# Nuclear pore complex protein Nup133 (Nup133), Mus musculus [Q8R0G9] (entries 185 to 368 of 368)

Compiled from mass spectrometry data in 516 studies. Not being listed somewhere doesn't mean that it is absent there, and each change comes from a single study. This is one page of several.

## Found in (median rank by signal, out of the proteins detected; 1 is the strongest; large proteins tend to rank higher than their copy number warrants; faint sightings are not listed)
- right atrium  #2300 of 5500 (2 studies, 1000 to 3500)
- lung adenocarcinoma cells  #2300 of 5500 (1 study)
- sperm  #2000 of 4200 (3 studies, 1700 to 2900)
- CT26 cells  #1400 of 2100 (1 study)
- dentate gyrus  #2100 of 4700 (1 study)
- γδT17 cells  #2400 of 6100 (1 study)
- oocytes and preimplantation embryos  #1600 of 2600 (1 study)
- marginal zone B cells  #2200 of 4900 (1 study)
- splenic marginal zone B cells  #2200 of 4900 (1 study)
- left atrium  #2300 of 5300 (2 studies, 1200 to 3400)
- intestinal epithelial cells  #2700 of 7300 (1 study)
- lymph node fibroblastic reticular cells  #1700 of 2800 (1 study)
- alveolar macrophages  #2000 of 4000 (1 study)
- lung  #2600 of 6300 (13 studies, middle half 1800 to 3000)
- intestinal crypts  #2000 of 3800 (2 studies, 1300 to 2700)
- cortical cultures  #2100 of 4200 (1 study)
- glomerulus  #2600 of 6200 (4 studies, 2200 to 4200)
- synovial fluid cells  #1800 of 3100 (1 study)
- peritoneal macrophages  #2700 of 6800 (1 study)
- cortical neurons  #2500 of 5800 (6 studies, 840 to 3800)
- osteoclasts  #1900 of 3400 (1 study)
- spinal cord macrophages  #3000 of 8400 (1 study)
- kidney  #2600 of 5900 (17 studies, middle half 2300 to 3200)
- thalamus  #3100 of 8800 (1 study)
- alveolar type 2 cells  #2100 of 3700 (1 study)
- peritoneal mast cells  #2300 of 4700 (1 study)
- pancreatic cancer cells  #2900 of 7100 (1 study)
- Hoxb8-derived macrophages  #2400 of 5100 (2 studies, 2400 to 2500)
- heart left ventricle  #2400 of 5100 (2 studies, 1900 to 2900)
- colon  #2700 of 6100 (6 studies, 1700 to 3500)
- bone marrow inflammatory monocytes  #2800 of 6700 (1 study)
- Paneth cells  #2300 of 4600 (1 study)
- reprogrammed hepatocytes  #2200 of 3800 (1 study)
- granulosa cells  #2000 of 3200 (1 study)
- lens  #2000 of 3200 (1 study)
- dorsal root ganglion  #3100 of 7900 (3 studies, 3100 to 3800)
- cardiac outflow tract  #2800 of 6200 (1 study)
- Paneth cells (Mus musculus with Salmonella enterica)  #2400 of 4600 (1 study)
- heart  #2600 of 5000 (6 studies, 2000 to 4100)
- sciatic nerve  #3100 of 7000 (3 studies, 1300 to 3700)
- gastrocnemius muscle  #2200 of 3800 (2 studies, 1800 to 2700)
- pancreatic islets  #3100 of 7200 (4 studies, 2700 to 3700)
- striatum  #2900 of 6500 (4 studies, 2700 to 4800)
- peritoneal exudate cells  #2500 of 4700 (1 study)
- calvarial osteoblasts  #2600 of 4800 (1 study)
- paw skin  #3100 of 6900 (2 studies, 2800 to 3400)
- brown adipose tissue  #2500 of 4700 (3 studies, 1900 to 2600)
- tendon  #2200 of 3600 (1 study)
- cultured microglia  #3100 of 7000 (1 study)
- cerebral cortex  #3100 of 6800 (6 studies, 860 to 4400)
- brain  #3000 of 6000 (22 studies, middle half 2400 to 3800)
- primary neurons  #3700 of 9200 (1 study)
- corpus callosum  #2800 of 5100 (2 studies, 1600 to 3900)
- dentate gyrus granule cell layer  #2400 of 3700 (1 study)
- liver  #3000 of 6000 (37 studies, middle half 2200 to 3600)
- epididymal white adipose tissue  #3200 of 6700 (2 studies, 3200 to 3300)
- subcutaneous white adipose tissue  #3300 of 7100 (2 studies, 3200 to 3500)
- retina  #2800 of 4800 (7 studies, 2000 to 3400)
- prefrontal cortex  #3200 of 6200 (3 studies, 2600 to 3400)
- cerebellum  #3200 of 6300 (6 studies, 1300 to 3900)
- nucleus accumbens  #3000 of 5400 (1 study)
- midbrain  #2900 of 5100 (1 study)
- kidney tubules  #3200 of 6100 (2 studies, 2500 to 4000)
- stomach  #3600 of 7700 (3 studies, 3000 to 3700)
- small intestine  #3200 of 6000 (2 studies, 3100 to 3400)
- thoracic aorta  #3700 of 7900 (1 study)
- large intestine  #3600 of 7300 (1 study)
- pancreas  #3700 of 7400 (2 studies, 3200 to 4200)
- intestine  #2900 of 4500 (3 studies, 1300 to 4100)
- submandibular gland  #2700 of 3900 (1 study)
- hippocampus  #3400 of 6000 (17 studies, middle half 2600 to 3800)
- gonadal adipose tissue  #3500 of 6400 (1 study)
- left ventricle  #3100 of 4900 (3 studies, 1000 to 3700)
- cecum  #2900 of 4200 (1 study)
- quadriceps muscle  #3100 of 4700 (2 studies, 2700 to 3400)
- aorta  #3300 of 4800 (1 study)
- soleus muscle  #3300 of 4900 (2 studies, 3300 to 3400)
- hippocampal neurons  #4100 of 7300 (2 studies, 3400 to 4800)
- adipose tissue  #3900 of 6500 (1 study)
- hypothalamus  #4200 of 7100 (3 studies, 2100 to 4800)
- cortex  #4200 of 6700 (1 study)
- skeletal muscle  #4800 of 7500 (2 studies, 4200 to 5400)
- mammary xenograft tumor (Homo sapiens with Mus musculus)  #5600 of 8300 (1 study)

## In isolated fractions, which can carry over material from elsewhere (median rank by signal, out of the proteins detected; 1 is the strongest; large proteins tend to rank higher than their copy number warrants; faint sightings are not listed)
- brain, pericentric heterochromatin  #120 of 2800 (1 study)
- liver, pericentric heterochromatin  #130 of 2100 (1 study)
- pluripotent stem cells, chromatin  #270 of 5600 (1 study)
- embryonic stem cells, chromatin  #230 of 3900 (4 studies, 170 to 630)
- brain, nucleus  #220 of 3100 (1 study)
- early differentiated embryonic stem cells, chromatin  #280 of 4200 (1 study)
- epiblast stem cells, chromatin  #300 of 4000 (1 study)
- forebrain excitatory neurons, nucleus  #230 of 2100 (1 study)
- liver, nucleus  #280 of 2800 (1 study)
- embryonic stem cells, nuclear extract  #330 of 3200 (2 studies, 280 to 380)
- C2C12 cells, nucleus  #470 of 5800 (1 study)
- leptotene/zygotene spermatocytes, chromatin  #270 of 1700 (1 study)
- embryonic stem cells, mitotic chromosomes  #370 of 3100 (1 study)
- pancreas, soluble fraction  #430 of 4000 (1 study)
- hepatic stellate cells, membranes  #480 of 3900 (1 study)
- embryonic stem cells, nucleus  #580 of 4200 (3 studies, 300 to 790)
- mesothelial cells, membranes  #740 of 6000 (1 study)
- pachytene/diplotene/diakinesis spermatocytes, chromatin  #520 of 2000 (1 study)
- small intestinal epithelial cells, membranes  #910 of 6400 (1 study)
- embryonic fibroblasts, chromatin gradient fraction 4  #510 of 1900 (1 study)
- embryonic stem cells, cytosol  #830 of 3300 (1 study)
- stem cells, chromatin  #1300 of 4300 (1 study)
- liver, nuclear extract  #1600 of 6500 (1 study)
- cerebral cortex, synaptoneurosomes  #1900 of 8600 (1 study)
- bone marrow, cytoplasm  #2100 of 7300 (1 study)
- bone marrow, membranes  #2300 of 8500 (1 study)

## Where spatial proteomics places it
- nucleus  liver, RAW264.7 cells
- nucleus, including nuclear pore complex  cortical neurons
- nuclear pore complex/nuclear  primary neurons

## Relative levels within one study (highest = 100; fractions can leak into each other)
- microglia 100, BV-2 cells 59, cultured microglia 34
- bone marrow 100, spleen 98, lung 75, stomach 74, down to heart 34
- paw skin 100, dorsal root ganglion 89, sciatic nerve 57, dorsal spinal cord 43
- fractions of neural stem cells: nucleus 100, whole 44, cytosol 15

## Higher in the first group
- LPS + IL-4 stimulation vs naive [primary B cells from mouse lymph nodes, activated in culture]: 2.3× (n=3)
- activated vs naive [primary B cells from mouse lymph nodes]: 2.1× (n=3)
- anti-CD40 + IL-4 (40 h) vs naive [B cells purified from lymph nodes of adult C57BL/6 mice]: 1.6× (n=3)
- anti-IgM (40 h) vs naive [B cells purified from lymph nodes of adult C57BL/6 mice]: 1.9× (n=3)
- anti-IgM + anti-CD40 (40 h) vs naive [B cells purified from lymph nodes of adult C57BL/6 mice]: 2× (n=3)
- anti-IgM + anti-CD40 + IL-4 (40 h) vs naive [B cells purified from lymph nodes of adult C57BL/6 mice]: 2× (n=3)
- anti-IgM + IL-4 (40 h) vs naive [B cells purified from lymph nodes of adult C57BL/6 mice]: 1.8× (n=3)
- DSS colitis day 80 vs healthy [decellularized extracellular matrix of colon from mice]: 1.7× (n=5)
- CYLD-deficient vs wild-type, day 3 of reprogramming [mouse embryonic fibroblasts and early iPSC colonies during reprogramming with Yamanaka factors]: 1.6× (n=3)
- CYLD-deficient vs wild-type, day 4 of reprogramming [mouse embryonic fibroblasts and early iPSC colonies during reprogramming with Yamanaka factors]: 1.9× (n=3)
- Pam3CSK4 priming then transfected lipid IVa vs untreated [immortalized bone-marrow-derived macrophages from mice]: 1.6× (n=3)

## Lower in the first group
- Compound 27 Elovl1 inhibitor (7 days) vs vehicle [membrane fraction of bone marrow cells from INR leukemic mice co-cultured with bone marrow endothelial cells]: 1.9× (n=3)
- DSS colitis day 38 vs healthy [decellularized extracellular matrix of colon from mice]: 2.5× (n=5)
- high-fat diet-induced obesity vs chow-fed control [inguinal white adipose tissue of adult male C57BL/6J mice]: 1.6× (n=5)
- differentiated enterocyte-like state (Wnt inhibition with IWP-2) vs crypt-like state (Wnt stimulation with CHIR99021) [mini-gut organoids grown from mouse Lgr5+ intestinal stem cells in Matrigel]: 1.5× (n=3)
- differentiated (Wnt inhibition, IWP-2) vs crypt-like (Wnt stimulation, CHIR99021) [mini-gut organoids grown in Matrigel from mouse Lgr5+ intestinal stem cells]: 1.5× (n=3)
- 4 weeks vs 1 week of age [kidney of C57BL/6J mice]: 1.7× (n=10)
- Slc33a1 knockout with empty vector vs Slc33a1 cDNA add-back [Slc33a1 knockout KPK mouse lung cancer cells]: 1.5× (n=3)
- hepatocyte Tsc1 knockout with RagA GTP vs wild type [livers of adult female mice after 24 h fasting]: 1.4× (n=4)
- IgE and IL-4 vs untreated [cultured primary mouse mast cells]: 1.9× (n=4)
- 4F mini-oocytes (day 21) vs in vivo fully grown oocytes [oocyte-like cells (mini-oocytes) induced in culture from mouse embryonic stem cells vs fully grown oocytes collected from ovaries of mice]: 1.7× (n=3)
- P0 vs E17 [neocortex lysate of CD-1 mice]: 1.9× (n=3)
- cycloheximide vs control [mouse NIH/3T3 fibroblasts]: 2× (n=4)

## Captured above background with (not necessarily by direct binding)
- anti-MYT1L pull-down vs IgG control, in wild-type mice [immunoprecipitates from brain hemispheres of newborn (P0) mice]: 3× (n=3)
- KLF5 antibody pull-down vs IgG control [anti-KLF5 and control IgG immunoprecipitations from mouse E14 embryonic stem cells]: quantified only in ESC KLF5 (n=3)
- GR ChIP vs IgG ChIP, high-fat diet [anti-GR chromatin pull-downs from liver of mice on a high-fat diet vs anti-IgG chromatin pull-downs from liver of mice on a high-fat diet]: quantified only in HF GR (n=3)
- anti-PER2 immunoprecipitation vs IgG control, wild-type extract [immunoprecipitates from liver nuclear extracts of mice]: 4.1× (n=2)
- KLF5 antibody pull-down vs IgG control [anti-KLF5 and control IgG immunoprecipitations from mouse trophoblast stem cells]: 16× (n=3)

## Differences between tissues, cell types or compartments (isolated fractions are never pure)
- brain capillary fraction vs whole brain lysate [Mus musculus]: 2.5× higher (n=4)
- isolated brain endothelial cells vs full brain tissue [Mus musculus]: 3.5× higher (n=4)
- GFP-positive interneurons vs GFP-negative cells, both sham [Mus musculus]: 3.5× lower (n=6)
- dorsal spinal cord vs dorsal root ganglia [Mus musculus]: 2× lower (n=6)
- kidney vs liver, ZT4 [Mus musculus nuclear extract]: 1.8× lower (n=3)
- left atrium vs left ventricle [heart tissue of mice]: 1.9× lower (n=3)
- lung vs liver, ZT7 [Mus musculus nuclear extract]: 2.4× lower (n=3)
- nucleus vs whole cell input [mouse neural stem cells]: 2.2× higher (n=4)
- nucleus vs cytosol [mouse neural stem cells]: 6× higher (n=4)
- outer nuclear layer vs photoreceptor segments, in control mice [Mus musculus]: 6× higher (n=6)
- TIS vs parental cell lysate [Mus musculus T-cell blasts]: 21× lower (n=3)
- exosomes vs parental cell lysate [Mus musculus T-cell blasts]: 19× lower (n=3)
- TIS vs parental cell lysate [Mus musculus T-cell blasts]: 15× lower (n=3)
- exosomes vs parental cell lysate [Mus musculus T-cell blasts]: 6× lower (n=3)

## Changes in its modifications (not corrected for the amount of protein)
- S27 phosphorylation (Q8R0G9): etoposide (0.5 µM, 4 h) vs untreated [mouse embryonic stem cells grown in SILAC medium]: 9.8× lower (n=2)
- S27 phosphorylation (UID111749): 0.1 Gy X-rays vs unirradiated, 0.5 h after irradiation [mouse IB10 embryonic stem cells]: 1.5× higher (n=6)
- S27 phosphorylation (UID111749): 0.1 Gy X-rays vs unirradiated, 4 h after irradiation [mouse IB10 embryonic stem cells]: 1.8× higher (n=6)
- S37 phosphorylation (Q8R0G9): 5 min of epiblast-like cell induction vs untreated [mouse embryonic stem cells (E14TG2a) differentiated towards epiblast-like cells]: 3.9× higher (n=4)
- S37 phosphorylation (Q8R0G9): 4OHT induction of cRAF-ErT2 (2 h) vs non-induced, both with DMSO [Erk1-knockout, Erk2-null mouse embryonic stem cells expressing analogue-sensitive Erk2 Q103A and inducible cRAF-ErT2]: 1.4× higher (n=3)
- S40 phosphorylation (Q8R0G9): 5 min of epiblast-like cell induction vs untreated [mouse embryonic stem cells (E14TG2a) differentiated towards epiblast-like cells]: 3.9× higher (n=4)
- S40 phosphorylation (Q8R0G9): 30 min of epiblast-like cell induction vs untreated [mouse embryonic stem cells (E14TG2a) differentiated towards epiblast-like cells]: 3.2× higher (n=4)
- S479 phosphorylation (Q8R0G9): MEK inhibitor vs DMSO [mouse Ba/F3 pro-B cells expressing JAK2 V617F]: 2.7× lower (n=4)
- S479 phosphorylation (Q8R0G9): Ybx1 shRNA knockdown vs non-targeting shRNA [mouse Ba/F3 pro-B cells expressing JAK2 V617F]: 1.6× higher (n=4)
- S479 phosphorylation (Q8R0G9): 72 h of epiblast-like cell induction vs untreated [mouse embryonic stem cells (E14TG2a) differentiated towards epiblast-like cells]: 3× higher (n=4)
- S479 phosphorylation (Q8R0G9): Fgfr2 lacking exon 18 fused to Bicc1 vs full-length Fgfr2 fused to Bicc1 [mouse NMuMG mammary epithelial cells stably expressing the indicated construct]: 1.8× lower (n=3)
- S488 phosphorylation (Q8R0G9): ruxolitinib and EPO vs EPO alone, wild-type JAK2 [mouse Ba/F3 pro-B cells expressing JAK2]: 2.5× higher (n=4)
- S488 phosphorylation (Q8R0G9): MEK inhibitor vs DMSO [mouse Ba/F3 pro-B cells expressing JAK2 V617F]: 2.1× lower (n=4)
- S492 phosphorylation (Q8R0G9): JAK2 V617F vs wild-type JAK2, both untreated [mouse Ba/F3 pro-B cells expressing JAK2]: 2.9× higher (n=4)
- S492 phosphorylation (Q8R0G9): ruxolitinib and EPO vs EPO alone, wild-type JAK2 [mouse Ba/F3 pro-B cells expressing JAK2]: 3.8× higher (n=4)
- S492 phosphorylation (Q8R0G9): human ULK1 re-expression vs vector control, both starved in HBSS [ULK1/ULK2 double knockout mouse embryonic fibroblasts]: 2.2× higher (n=5)
- S498 phosphorylation (Q8R0G9): JAK2 V617F vs wild-type JAK2, both untreated [mouse Ba/F3 pro-B cells expressing JAK2]: 2× higher (n=4)
- S500 phosphorylation (Q8R0G9): wild-type ULK1 vs kinase-dead ULK1 [mouse embryonic fibroblast lysate immobilized on beads, on-bead in vitro kinase assay]: 12× higher (n=3)
- S546 phosphorylation (Q8R0G9): human ULK1 re-expression vs vector control, both starved in HBSS [ULK1/ULK2 double knockout mouse embryonic fibroblasts]: 4× higher (n=5)
- S58 phosphorylation (Q8R0G9): 4OHT induction of cRAF-ErT2 (2 h) vs non-induced, both with DMSO [Erk1-knockout, Erk2-null mouse embryonic stem cells expressing analogue-sensitive Erk2 Q103A and inducible cRAF-ErT2]: 1.5× lower (n=3)
- S71 phosphorylation (Q8R0G9): day 3 vs day 1 after plating, Erk1 R84S [mouse NIH3T3 cell clones stably expressing human Erk1]: 2.3× lower (n=3)
- T26 phosphorylation (Q8R0G9): etoposide (0.5 µM, 4 h) vs untreated [mouse embryonic stem cells grown in SILAC medium]: 9.8× lower (n=2)
- T26 phosphorylation (UID136910): 0.1 Gy X-rays vs unirradiated, 0.5 h after irradiation [mouse IB10 embryonic stem cells]: 1.6× higher (n=6)
- T26 phosphorylation (UID136910): 0.1 Gy X-rays vs unirradiated, 4 h after irradiation [mouse IB10 embryonic stem cells]: 1.9× higher (n=6)
- T28 phosphorylation (Q8R0G9): etoposide (0.5 µM, 4 h) vs untreated [mouse embryonic stem cells grown in SILAC medium]: 9.8× lower (n=2)
- T28 phosphorylation (UID136911): 0.1 Gy X-rays vs unirradiated, 0.5 h after irradiation [mouse IB10 embryonic stem cells]: 1.6× higher (n=6)